Sus scrofa PRA1 family protein (PRAF2)

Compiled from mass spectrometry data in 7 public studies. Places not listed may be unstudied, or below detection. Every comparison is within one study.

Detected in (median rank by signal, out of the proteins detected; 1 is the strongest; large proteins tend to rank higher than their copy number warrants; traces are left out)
- pituitary gland; #670 of 6400 (1 study)
- pancreatic ductal organoids; #1400 of 8300 (1 study)
- lung upper lobe; #1800 of 2900 (1 study)
- granulosa cells; #2200 of 4300 (1 study)
- lung lower lobe; #1900 of 3200 (1 study)
- left atrium; #2500 of 5200 (1 study)
- left ventricle; #2400 of 5000 (1 study)
- right ventricle; #2500 of 5000 (1 study)
- right atrium; #2500 of 5200 (1 study)
- peripheral blood mononuclear cells; #1900 of 2800 (1 study)
- pancreas; #3400 of 6900 (1 study)